**EWS RNA binding protein 1 (EWSR1), Chlorocebus sabaeus [A0A0D9RBS5]**

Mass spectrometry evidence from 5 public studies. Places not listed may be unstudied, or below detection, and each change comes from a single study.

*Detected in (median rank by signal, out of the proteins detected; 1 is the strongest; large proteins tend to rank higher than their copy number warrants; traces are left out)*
- COS-7 cells; #810 of 7900 (1 study)
- Vero E6 cells; #830 of 5100 (2 studies, 640 to 1000)
- Vero E6 cells (Chlorocebus sabaeus with Severe acute respiratory syndrome coronavirus 2); #1100 of 4300 (4 studies, 710 to 1500)